## Gallus gallus CLASP2 – Uncharacterized protein

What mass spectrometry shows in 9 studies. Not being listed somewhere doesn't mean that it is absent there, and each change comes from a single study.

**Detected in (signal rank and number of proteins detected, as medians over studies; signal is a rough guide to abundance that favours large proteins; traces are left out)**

• bursa of Fabricius (Gallus gallus with Reticuloendotheliosis virus) | rank 410 of 5600 (1 study)
• brain | rank 700 of 6300 (1 study)
• DT40 cells | rank 820 of 5100 (2 studies, 770 to 870)
• midbrain | rank 1700 of 5800 (1 study)
• liver | rank 2900 of 5300 (1 study)
• chondrogenic micromass culture | rank 3200 of 5900 (1 study)

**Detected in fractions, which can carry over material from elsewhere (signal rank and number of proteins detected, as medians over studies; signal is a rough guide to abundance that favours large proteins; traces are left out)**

• DT40 cells, chromatin | rank 1200 of 4200 (1 study)

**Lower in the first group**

• day 15 vs day 1 of chondrogenic culture [chondrogenic micromass cultures from chicken embryonic limb bud chondroprogenitor cells]: 1.5× (n=3)
• day 6 vs day 1 of chondrogenic culture [chondrogenic micromass cultures from chicken embryonic limb bud chondroprogenitor cells]: 1.6× (n=3)

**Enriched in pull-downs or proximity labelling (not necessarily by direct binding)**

• anti-GFP pull-down of PCM1-GFP vs IgG control pull-down [pull-downs of centriolar satellites from sucrose gradient fractions of chicken DT40 cells expressing PCM1-GFP]: 140× (n=5)
• anti-GFP pull-down of PCM1-GFP vs IgG control pull-down, in STIL knockout cells [pull-downs of centriolar satellites from sucrose gradient fractions of chicken STIL knockout DT40 cells expressing PCM1-GFP]: 71× (n=4)

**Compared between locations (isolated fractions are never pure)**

• migrasomes (trypsin) vs cell body [Gallus gallus embryo cells]: 1.5× lower (n=2)

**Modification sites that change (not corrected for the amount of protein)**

• S793 phosphorylation (A0A3Q2U2T5): cold storage at 16 °C for 1 day vs fresh [chicken embryos (blastoderm)]: 1.5× lower (n=3)
• S793 phosphorylation (A0A3Q2U2T5): diapause (cold storage at 16 °C for about a week) vs fresh [chicken embryos (blastoderm)]: 1.5× lower (n=3)